# Proteins co-immunoprecipitated with the small heat shock protein Sip1 from Caenorhabditis elegans lysate at 37 °C (1 to 183 of 367)

Sip1 is a small heat shock protein (sHsp) of C. elegans; sHsps act as ATP-independent holdase chaperones. Purified recombinant Sip1 was added to lysate of mixed-stage worms, and the mixture was warmed to 37 °C for 45 minutes to mimic heat stress. Sip1 was then pulled down with an anti-Sip1 antiserum. Controls were given the same heat treatment but used pre-immune serum and no added sHsp.

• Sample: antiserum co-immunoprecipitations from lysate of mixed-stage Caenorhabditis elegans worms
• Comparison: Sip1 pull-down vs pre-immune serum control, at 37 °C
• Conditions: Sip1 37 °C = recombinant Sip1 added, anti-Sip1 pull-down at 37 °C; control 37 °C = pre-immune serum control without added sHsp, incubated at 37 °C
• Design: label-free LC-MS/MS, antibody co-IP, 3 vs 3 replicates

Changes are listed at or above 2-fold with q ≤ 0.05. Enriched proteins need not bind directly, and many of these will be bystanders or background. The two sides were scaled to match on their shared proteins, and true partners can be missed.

Of 1929 proteins compared, 367 were enriched.

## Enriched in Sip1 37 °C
• hcf-1 – Host cell factor homolog hcf-1; 31x, 3/3 agree, q=4e-05
• CELE_T20B3.1 – Carn_acyltransf domain-containing protein; 29x, 3/3 agree, q=0.0006
• sdpn-1 – SynDaPiN (Synaptic dynamin binding protein) homolog; 22x, 3/3 agree, q=9e-05
• sip-1 – Stress-induced protein 1; 22x, 3/3 agree, q=0.0002
• rbc-1 – WD_REPEATS_REGION domain-containing protein; 20x, 3/3 agree, q=0.0004
• C05D11.1 – Uncharacterized protein C05D11.1; 18x, 3/3 agree, q=0.0002
• klp-12 – Kinesin-like protein klp-12; 16x, 3/3 agree, q=3e-05
• CELE_K10C3.5 – Tr-type G domain-containing protein; 12x, 3/3 agree, q=0.0002
• CELE_R08E3.1 – EGF-like domain-containing protein; 11x, 3/3 agree, q=0.0002
• CELE_T14G8.3 – Hypoxia up-regulated protein 1; 11x, 3/3 agree, q=0.0002
• spt-16 – FACT complex subunit spt-16; 11x, 3/3 agree, q=0.0006
• asp-2 – Peptidase A1 domain-containing protein; 11x, 3/3 agree, q=0.002
• npp-21 – Nuclear Pore complex Protein; 10x, 3/3 agree, q=2e-05
• emb-5 – Suppressor of Ty 6 homolog; 10x, 3/3 agree, q=9e-05
• srp-6 – SERPIN domain-containing protein; 9.6x, 3/3 agree, q=0.01
• pkn-1 – Protein kinase C; 9.3x, 3/3 agree, q=0.0008
• mcm-2 – DNA replication licensing factor MCM2; 9.2x, 3/3 agree, q=0.007
• uggt-1 – UDP-Glucose Glycoprotein glucosylTransferase; 9x, 3/3 agree, q=2e-05
• gln-3 – Glutamine synthetase; 8.9x, 3/3 agree, q=2e-05
• CELE_T05H10.1 – USP domain-containing protein; 8.7x, 3/3 agree, q=0.0005
• lrp-1 – Low-density lipoprotein receptor-related protein; 8.4x, 3/3 agree, q=0.006
• rabn-5 – FYVE-type domain-containing protein; 7.8x, 3/3 agree, q=0.001
• let-268 – Multifunctional procollagen lysine hydroxylase and glycosyltransferase; 7.7x, 3/3 agree, q=0.0004
• mcm-4 – DNA replication licensing factor mcm-4; 7.6x, 3/3 agree, q=0.0007
• imb-1 – Importin N-terminal domain-containing protein; 7.5x, 3/3 agree, q=0.0003
• cyk-3 – Ubiquitin carboxyl-terminal hydrolase cyk-3; 7.4x, 3/3 agree, q=0.001
• CELE_R09H10.5 – EGF-like domain-containing protein; 7.4x, 3/3 agree, q=0.0002
• CELE_F22G12.4 – ANK_REP_REGION domain-containing protein; 7.2x, 3/3 agree, q=0.0001
• ima-2 – Importin subunit alpha-2; 7.1x, 3/3 agree, q=0.0003
• nasp-2 – SHNi-TPR domain-containing protein; 7.1x, 3/3 agree, q=4e-05
• ttn-1 – Titin homolog; 7x, 3/3 agree, q=0.005
• hsp-17 – SHSP domain-containing protein; 7x, 3/3 agree, q=0.0002
• clec-87 – C-type lectin domain-containing protein 87; 7x, 3/3 agree, q=0.0002
• gyg-1 – Glycogenin-1; 6.7x, 3/3 agree, q=0.009
• dhp-2 – Dihydropyrimidinase 2; 6.5x, 3/3 agree, q=0.0007
• ssl-1 – Helicase ssl-1; 6.3x, 3/3 agree, q=0.002
• pap-1 – Poly(A) polymerase; 6.3x, 3/3 agree, q=0.003
• trm-2a – RRM domain-containing protein; 6.2x, 3/3 agree, q=0.0007
• rme-8 – J domain-containing protein; 6.2x, 3/3 agree, q=0.0005
• mrck-1 – Serine/threonine-protein kinase mrck-1; 6.2x, 3/3 agree, q=0.0006
• set-18 – Histone-lysine N-methyltransferase set-18; 6x, 3/3 agree, q=0.0003
• cpsf-1 – Probable cleavage and polyadenylation specificity factor subunit 1; 6x, 3/3 agree, q=0.01
• lpin-1 – LNS2 domain-containing protein; 5.8x, 3/3 agree, q=0.003
• apb-1 – AP complex subunit beta; 5.7x, 3/3 agree, q=0.01
• C49C3.4 – EGF-like domain-containing protein; 5.7x, 3/3 agree, q=0.0002
• CELE_Y48G10A.1 – S-formylglutathione hydrolase; 5.6x, 3/3 agree, q=0.002
• fcp-1 – RNA polymerase II subunit A C-terminal domain phosphatase; 5.6x, 3/3 agree, q=0.006
• CELE_M05D6.2 – T-complex protein 11-like protein 1; 5.6x, 3/3 agree, q=0.004
• dnc-1 – Dynactin subunit 1; 5.4x, 3/3 agree, q=0.002
• acl-2 – Putative 1-acyl-sn-glycerol-3-phosphate acyltransferase acl-2; 5.4x, 3/3 agree, q=0.02
• asp-3 – Aspartic protease 3; 5.3x, 3/3 agree, q=0.002
• ZK688.5 – Uncharacterized protein ZK688.5; 5.2x, 3/3 agree, q=0.0003
• ZK1098.4 – Translation initiation factor eIF2B subunit alpha; 5.2x, 3/3 agree, q=0.0003
• nmrk-1 – Molybdopterin synthase catalytic subunit; 5.2x, 3/3 agree, q=0.01
• dut-1 – dUTP diphosphatase; 5.2x, 3/3 agree, q=0.005
• ogdh-2 – Probable 2-oxoadipate dehydrogenase complex component E1 homolog; 5.1x, 3/3 agree, q=0.01
• mtr-4 – mRNA transport homolog 4; 5.1x, 3/3 agree, q=0.001
• unc-18 – Acetylcholine regulator unc-18; 5.1x, 3/3 agree, q=0.006
• npp-6 – Nuclear Pore complex Protein; 5.1x, 3/3 agree, q=0.04
• pfas-1 – Probable phosphoribosylformylglycinamidine synthase; 5x, 3/3 agree, q=0.0005
• CELE_F42C5.9 – PH domain-containing protein; 5x, 3/3 agree, q=0.004
• vwa-8 – VWFA domain-containing protein; 4.9x, 3/3 agree, q=0.0002
• sftb-1 – SF3b1 domain-containing protein; 4.8x, 3/3 agree, q=0.004
• vab-10 – GAR domain-containing protein; 4.7x, 3/3 agree, q=0.04
• ttx-7 – Inositol monophosphatase ttx-7; 4.7x, 3/3 agree, q=0.003
• prmt-1 – Protein arginine N-methyltransferase 1; 4.7x, 3/3 agree, q=0.0007
• cdkr-3 – CDK5RAP3 protein homolog; 4.6x, 3/3 agree, q=0.006
• dys-1 – Dystrophin-1; 4.6x, 3/3 agree, q=0.001
• ketn-1 – Kettin homolog; 4.6x, 3/3 agree, q=0.008
• ego-2 – BRO1 domain-containing protein; 4.6x, 3/3 agree, q=0.0008
• dpt-1 – Dipeptidyl peptidase 3; 4.6x, 3/3 agree, q=0.01
• csn-4 – COP9 signalosome complex subunit 4; 4.5x, 3/3 agree, q=0.0007
• CELE_T13H5.4 – Matrin-type domain-containing protein; 4.4x, 3/3 agree, q=0.0003
• ubr-5 – UBR E3 ubiquitin ligase homolog; 4.4x, 3/3 agree, q=0.0007
• fem-2 – Protein phosphatase fem-2; 4.3x, 3/3 agree, q=0.0005
• unc-104 – Kinesin-like protein unc-104; 4.3x, 3/3 agree, q=0.0001
• pfd-3 – Probable prefoldin subunit 3; 4.3x, 3/3 agree, q=0.002
• unc-45 – TPR_REGION domain-containing protein; 4.3x, 3/3 agree, q=0.0003
• ccar-1 – SAP domain-containing protein; 4.2x, 3/3 agree, q=0.004
• unc-33 – Protein unc-33; 4.2x, 3/3 agree, q=0.03
• ttll-12 – Tubulin--tyrosine ligase-like protein 12; 4.1x, 3/3 agree, q=0.0002
• acs-14 – Fatty Acid CoA Synthetase family; 4.1x, 3/3 agree, q=0.003
• snx-1 – PX domain-containing protein; 4.1x, 3/3 agree, q=0.004
• abcf-3 – ABC transporter, class F; 4.1x, 3/3 agree, q=0.001
• mcm-7 – DNA replication licensing factor MCM7; 4x, 3/3 agree, q=0.002
• tag-335 – Mannose-1-phosphate guanylyltransferase catalytic subunit beta; 4x, 3/3 agree, q=0.002
• C45G9.5 – Uncharacterized protein C45G9.5; 4x, 3/3 agree, q=0.006
• C28H8.3 – Uncharacterized helicase C28H8.3; 4x, 3/3 agree, q=0.002
• lars-2 – Leucyl-tRNA synthetase; 4x, 3/3 agree, q=0.004
• aipl-1 – WD_REPEATS_REGION domain-containing protein; 4x, 3/3 agree, q=0.0002
• cest-17 – Carboxylic ester hydrolase; 3.9x, 3/3 agree, q=0.001

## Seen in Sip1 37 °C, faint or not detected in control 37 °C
• cpna-2 – Copine family protein 2; 3/3 replicates
• CELE_T16G1.7 – CHK domain-containing protein; 3/3 replicates
• CELE_Y48C3A.3 – Failed axon connections homolog; 3/3 replicates
• sir-2.1 – NAD-dependent protein deacetylase sir-2.1; 3/3 replicates
• F13E6.1 – Uncharacterized protein F13E6.1; 3/3 replicates
• dyci-1 – WD_REPEATS_REGION domain-containing protein; 3/3 replicates
• CELE_K09E2.3 – DUF1513 domain-containing protein; 3/3 replicates
• gyg-2 – GlYcoGenin like; 3/3 replicates
• K02C4.3 – Probable ubiquitin carboxyl-terminal hydrolase K02C4.3; 3/3 replicates
• dohh-1 – Deoxyhypusine hydroxylase; 3/3 replicates
• mcm-6 – DNA replication licensing factor mcm-6; 3/3 replicates
• let-70 – Ubiquitin-conjugating enzyme E2 2; 3/3 replicates
• fntb-1 – Protein farnesyltransferase subunit beta; 3/3 replicates
• lis-1 – Lissencephaly-1 homolog; 3/3 replicates
• hda-1 – Histone deacetylase 1; 3/3 replicates
• hxk-3 – Phosphotransferase; 3/3 replicates
• cls-2 – Protein CLASP-2; 3/3 replicates
• npp-14 – Nuclear pore complex protein 14; 3/3 replicates
• rgr-1 – Mediator of RNA polymerase II transcription subunit 14; 3/3 replicates
• CELE_F45F2.9 – 5-deoxynucleotidase HDDC2; 3/3 replicates
• CELE_F02H6.2 – DUF4200 domain-containing protein; 3/3 replicates
• dve-1 – Homeobox protein dve-1; 3/3 replicates
• cbn-1 – Calcium BiNding protein homolog; 3/3 replicates
• eif-3.j – Eukaryotic Initiation Factor; 3/3 replicates
• CELE_F21C10.10 – 3-hydroxyacyl-CoA dehydrogenase NAD binding domain-containing protein; 3/3 replicates
• C05C8.7 – Mannose-6-phosphate isomerase; 3/3 replicates
• herc-1 – HECT domain-containing protein; 3/3 replicates
• ndus-8 – Probable NADH dehydrogenase [ubiquinone] iron-sulfur protein 8, mitochondrial; 3/3 replicates
• mlc-1 – Myosin regulatory light chain 1; 3/3 replicates
• app-1 – Xaa-Pro aminopeptidase app-1; 3/3 replicates
• hcp-1 – HoloCentric chromosome binding Protein; 3/3 replicates
• ubr-1 – E3 ubiquitin-protein ligase ubr-1; 3/3 replicates
• ZK1127.4 – Protein BCCIP homolog; 3/3 replicates
• chp-1 – Cysteine and histidine-rich domain-containing protein 1; 3/3 replicates
• F46B6.12 – UPF0587 protein F46B6.12; 3/3 replicates
• C04G6.4 – Protein TIC; 3/3 replicates
• gst-28 – Glutathione S-Transferase; 3/3 replicates
• moma-1 – MICOS complex subunit MIC27; 3/3 replicates
• C34B2.8 – Complex I-B16.6; 3/3 replicates
• dcr-1 – Endoribonuclease dcr-1; 3/3 replicates
• ufd-3 – Ubiquitin fusion degradation protein 3 homolog; 3/3 replicates
• wah-1 – Worm AIF (Apoptosis inducing factor) Homolog; 3/3 replicates
• hpo-11 – Protein kinase domain-containing protein; 3/3 replicates
• C34C12.8 – GrpE protein homolog, mitochondrial; 3/3 replicates
• CELE_H11E01.3 – Serine-rich adhesin for platelets; 3/3 replicates
• exc-1 – IRG-type G domain-containing protein; 3/3 replicates
• smk-1 – SMK-1 domain-containing protein; 3/3 replicates
• glh-2 – ATP-dependent RNA helicase glh-2; 3/3 replicates
• grd-3 – Ground-like domain-containing protein; 3/3 replicates
• CELE_Y54E5A.5 – Polysaccharide biosynthesis domain-containing protein; 3/3 replicates
• pah-1 – Phenylalanine-4-hydroxylase; 3/3 replicates
• cdk-1 – Cyclin-dependent kinase 1; 3/3 replicates
• exos-1 – Exosome complex component CSL4 homolog; 3/3 replicates
• rbg-1 – Rab3 GTPase-activating protein catalytic subunit; 3/3 replicates
• xrn-1 – 5-3 exoribonuclease 1; 3/3 replicates
• ipmk-1 – Kinase; 3/3 replicates
• CELE_F55D12.2 – CRAL-TRIO domain-containing protein; 3/3 replicates
• elpc-1 – Elongator complex protein 1; 3/3 replicates
• ndx-9 – NAD-capped RNA hydrolase ndx-9; 3/3 replicates
• pnk-4 – 4-phosphopantetheine phosphatase; 3/3 replicates
• hxk-2 – Phosphotransferase; 3/3 replicates
• CELE_Y23H5B.5 – U3 small nucleolar RNA-associated protein 15 homolog; 3/3 replicates
• daf-25 – Dauer abnormal formation protein 25; 3/3 replicates
• nep-17 – NEPrilysin metallopeptidase family; 3/3 replicates
• pis-1 – PIS (Pax-2, IA-1/6, Smad-2 interacting protein) homolog; 3/3 replicates
• C01G5.5 – Aldo_ket_red domain-containing protein; 3/3 replicates
• gpb-2 – Guanine nucleotide-binding protein subunit beta-2; 3/3 replicates
• sdha-2 – Succinate dehydrogenase [ubiquinone] flavoprotein subunit, mitochondrial; 3/3 replicates
• gst-4 – Glutathione S-transferase 4; 3/3 replicates
• nasp-1 – Protein NASP homolog 1; 3/3 replicates
• CELE_F26F4.12 – ANK_REP_REGION domain-containing protein; 3/3 replicates
• pdhk-2 – Probable [pyruvate dehydrogenase (acetyl-transferring)] kinase, mitochondrial; 3/3 replicates
• his-74 – Histone H3.3-like type 2; 3/3 replicates
• CELE_F25H2.4 – MPN domain-containing protein; 3/3 replicates
• C39B5.5 – Cystatin; 3/3 replicates
• efl-1 – E2F_TDP domain-containing protein; 3/3 replicates
• yop-1 – Receptor expression-enhancing protein; 3/3 replicates
• bet-2 – BET (Two bromodomains) family protein; 3/3 replicates
• bigr-1 – HAD family phosphatase; 3/3 replicates
• deps-1 – P-granule-associated protein deps-1; 3/3 replicates
• vps-16 – Vacuolar protein sorting-associated protein 16 homolog; 3/3 replicates
• lin-35 – Retinoblastoma-like protein homolog lin-35; 3/3 replicates
• Y92H12BL.1 – Threonylcarbamoyladenosine tRNA methylthiotransferase; 3/3 replicates
• CELE_F49C12.9 – UBA domain-containing protein; 3/3 replicates
• acs-1 – Fatty Acid CoA Synthetase family; 3/3 replicates
• rfc-2 – AAA domain-containing protein; 3/3 replicates
• patr-1 – Protein PAT1 homolog 1; 3/3 replicates
• rab-10 – Ras-related protein Rab-10; 3/3 replicates
• aipr-1 – Aryl hydrocarbon receptor Interacting Protein (AIP) Related; 3/3 replicates
• apt-9 – AdaPTin or adaptin-related protein; 3/3 replicates
• aakg-2 – AMP-Activated protein Kinase Gamma subunit; 3/3 replicates
• evl-14 – Cnd1 domain-containing protein; 3/3 replicates

Large nuclear and chromatin-associated proteins are prominent among the enriched proteins, including HCF-1, FACT subunit SPT-16, the MCM helicase subunits MCM-2, -4 and -6, nuclear pore proteins and importins. Many of the same proteins are also captured by other worm sHsps after warming to 37 °C. They are therefore better read as general heat-exposed sHsp substrates than as partners specific to Sip1.